# C4B63_207g13, Aldo/keto reductase, Trypanosoma cruzi [A0A2S1JL46]

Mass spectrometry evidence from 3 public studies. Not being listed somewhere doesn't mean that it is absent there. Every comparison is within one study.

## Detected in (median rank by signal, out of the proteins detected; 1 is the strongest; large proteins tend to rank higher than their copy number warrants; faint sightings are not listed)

cultured cells  rank 88 of 3200 (1 study)
trypomastigotes  rank 140 of 2300 (1 study)
cultured cells (Trypanosoma cruzi with Rattus norvegicus)  rank 410 of 3100 (1 study)

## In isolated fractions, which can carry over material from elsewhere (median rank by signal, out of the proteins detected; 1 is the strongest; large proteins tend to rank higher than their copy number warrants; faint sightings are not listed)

cultured cells, soluble fraction  rank 33 of 2000 (1 study)

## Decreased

Trypanosoma cruzi Sylvio X10 amastigotes purified from infected H9-C2 cardiomyocyte cultures vs Trypanosoma cruzi Sylvio X10 epimastigotes from axenic culture | amastigotes vs epimastigotes | 3x (n=4)
Trypanosoma cruzi Sylvio X10 cell culture-derived trypomastigotes from infected H9-C2 cardiomyocyte cultures vs Trypanosoma cruzi Sylvio X10 epimastigotes from axenic culture | cell-derived trypomastigotes vs epimastigotes | 3.6x (n=4)